**Rattus norvegicus Tat Tyrosine aminotransferase**

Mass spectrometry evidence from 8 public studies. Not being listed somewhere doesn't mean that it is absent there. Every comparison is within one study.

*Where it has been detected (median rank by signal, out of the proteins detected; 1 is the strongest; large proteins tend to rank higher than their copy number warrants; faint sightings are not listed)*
  liver	#1700 of 3400 (7 studies, 760 to 3800)
  primary hepatocytes	#1400 of 2200 (1 study)

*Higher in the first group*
  pregnancy (day 18 of gestation) vs non-pregnant, in liver of adult female Wistar rats: 2.1x (n=7)

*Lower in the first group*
  ZSF1 obese HFpEF vs WKY control, in liver of rats: 1.6x (n=5)